vps-11, Vacuolar protein sorting-associated protein 11 homolog, Caenorhabditis elegans

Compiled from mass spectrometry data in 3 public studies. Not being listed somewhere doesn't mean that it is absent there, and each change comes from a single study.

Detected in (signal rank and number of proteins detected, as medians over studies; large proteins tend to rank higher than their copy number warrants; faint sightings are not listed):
- whole animal | #2100 of 6000 (1 study)
- young adult | #3200 of 4900 (1 study)

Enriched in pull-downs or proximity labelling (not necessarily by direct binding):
- Sip1 pull-down vs pre-immune serum control, at 20 °C — antiserum co-immunoprecipitations from lysate of mixed-stage Caenorhabditis elegans worms — quantified only in Sip1 20 °C (n=3)